== Free long-chain fatty acids in mouse plasma three days after phenylhydrazine ==

Adult C57BL/6 mice were kept on a control chow for 4 weeks and then given a single 1 mg dose of phenylhydrazine. Plasma was collected three days later. Phenylhydrazine destroys red blood cells through oxidative damage and triggers stress erythropoiesis. The study used it to ask whether hematopoietic stress raises natural ligands of the nuclear receptor RXRA, and measured derivatized free fatty acids with a targeted LC-MS/MS panel.

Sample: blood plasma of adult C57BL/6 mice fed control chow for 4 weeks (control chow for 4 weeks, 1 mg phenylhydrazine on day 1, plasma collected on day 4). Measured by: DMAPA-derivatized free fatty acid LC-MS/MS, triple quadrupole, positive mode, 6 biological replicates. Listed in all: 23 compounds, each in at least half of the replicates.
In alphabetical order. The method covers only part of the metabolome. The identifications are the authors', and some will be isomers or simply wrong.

FA 18:3
FA 20:2
FA 20:3
FA 20:5
FA 22:0
FA 22:1
FA 22:2
FA 22:3
FA 22:4
FA 22:5
FA 22:6
FA 24:0
FA 24:1
FA 24:2
FA 24:3
FA 24:4
FA 24:5
FA 24:6
FA 26:0
FA 26:1
FA 26:2
FA 26:3
FA 26:4

The panel covers selected long and very-long-chain fatty acids, mostly 20 to 26 carbons, and is not a full fatty acid profile.